RPS27AB Ubiquitin-ribosomal protein eS31y fusion protein in Arabidopsis thaliana

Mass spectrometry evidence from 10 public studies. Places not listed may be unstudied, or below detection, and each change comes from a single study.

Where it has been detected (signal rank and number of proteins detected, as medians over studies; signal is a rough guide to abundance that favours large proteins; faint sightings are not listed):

- embryo [no. 37 of 1900 (1 study)]
- whole plant [no. 88 of 7700 (2 studies, 81 to 95)]
- seedling (Arabidopsis thaliana with Actinacidiphila cocklensis) [no. 260 of 2400 (1 study)]
- seedling (Arabidopsis thaliana with Actinacidiphila bryophytorum) [no. 270 of 2400 (1 study)]

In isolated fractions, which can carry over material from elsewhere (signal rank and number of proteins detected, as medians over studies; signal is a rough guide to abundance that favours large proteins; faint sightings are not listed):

- cultured cells, clathrin-coated vesicles [no. 75 of 3400 (1 study)]
- leaf, cell wall [no. 140 of 2300 (1 study)]
- cotyledon, soluble fraction [no. 320 of 1800 (1 study)]
- shoot, thylakoids [no. 410 of 2600 (1 study)]

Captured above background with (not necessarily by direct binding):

- immunoprecipitates from mitochondria-enriched fractions of Arabidopsis thaliana seedlings; RPL18 pull-down vs Col-0 control: quantified only in RPL18 IP (n=2)
- streptavidin pull-downs of biotinylated proteins from Arabidopsis thaliana seedlings expressing TurboID; ERC1-TurboID pull-down vs TurboID alone: 2.1x (n=3)